Putative protein heh-1 (heh-1) in Caenorhabditis elegans

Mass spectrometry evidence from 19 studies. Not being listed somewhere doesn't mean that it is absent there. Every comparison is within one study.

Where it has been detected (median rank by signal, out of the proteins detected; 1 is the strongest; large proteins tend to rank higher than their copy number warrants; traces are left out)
- adult worm; rank 370 of 1900 (1 study)
- L4 larva; rank 910 of 6000 (1 study)
- whole body; rank 1000 of 5100 (6 studies, 800 to 4000)
- whole animal; rank 1400 of 5000 (3 studies, 1100 to 3800)
- young adult; rank 2000 of 5400 (1 study)
- whole organism; rank 1800 of 4500 (5 studies, 1500 to 2900)
- dauer larva; rank 1700 of 3100 (1 study)

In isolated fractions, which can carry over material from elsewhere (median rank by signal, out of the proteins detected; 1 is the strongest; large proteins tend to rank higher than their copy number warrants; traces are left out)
- L4 larva, mitochondria; rank 810 of 5900 (1 study)
- whole-animal lysate, soluble fraction; rank 980 of 4000 (1 study)

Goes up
- single whole adult Caenorhabditis elegans worms | adult day 10 vs adult day 1 | 7.7× (n=10)
- single whole adult Caenorhabditis elegans worms | adult day 5 vs adult day 1 | 8.2× (n=11)
- whole adult C. elegans worms | day 5 vs day 1 of adulthood, wild type | 1.8× (n=4)
- whole adult C. elegans worms | day 15 vs day 1 of adulthood, wild type | 2.7× (n=4)
- whole adult Caenorhabditis elegans worms fed E. coli HT115 | adult day 12 vs adult day 2, both control RNAi | 2.4× (n=5)

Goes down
- single whole aged Caenorhabditis elegans worms | mobility class C vs mobility class A | 4.6× (n=10)
- single whole aged Caenorhabditis elegans worms | mobility class C vs mobility class B | 6.6× (n=10)
- whole 4-day-old adult Caenorhabditis elegans EG1285 unc-47p::GFP GABAergic reporter worms | 200 µg/mL silica nanoparticles vs water mock control | 2× (n=6)